== RELA proto-onco, NF-kB subunit (RELA), Equus caballus ==

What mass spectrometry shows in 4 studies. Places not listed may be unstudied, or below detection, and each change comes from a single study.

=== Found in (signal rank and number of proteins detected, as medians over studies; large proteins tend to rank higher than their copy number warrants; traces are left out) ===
* superficial digital flexor tendon  no. 1900 of 4600 (1 study)
* deep digital flexor tendon  no. 1900 of 3900 (1 study)
* articular cartilage  no. 1700 of 3000 (1 study)
* common digital extensor tendon  no. 1900 of 3800 (1 study)
* right atrium  no. 2200 of 4800 (1 study)
* left ventricle  no. 2200 of 4500 (1 study)
* right ventricle  no. 2300 of 4600 (1 study)
* myofibroblasts  no. 2000 of 3200 (1 study)
* left atrium  no. 2500 of 4500 (1 study)